**PA14_19920 (Dihydrolipoamide acetyltransferase component of pyruvate dehydrogenase complex), Pseudomonas aeruginosa**

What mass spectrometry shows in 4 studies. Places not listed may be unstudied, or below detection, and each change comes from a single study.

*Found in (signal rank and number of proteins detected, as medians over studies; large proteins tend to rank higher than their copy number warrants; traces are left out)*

- cultured cells — #1400 of 2700 (4 studies, 860 to 1800)

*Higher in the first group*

- Pseudomonas aeruginosa UCBPP-PA14 cells in MOPS minimal medium; 24 h carbon starvation (after nitrogen starvation) vs 48 h nitrogen starvation: 4.2x (n=4)

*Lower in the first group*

- Pseudomonas aeruginosa UCBPP-PA14 cells in MOPS minimal medium; nutrient-replete growth vs 48 h nitrogen starvation: 4.9x (n=4)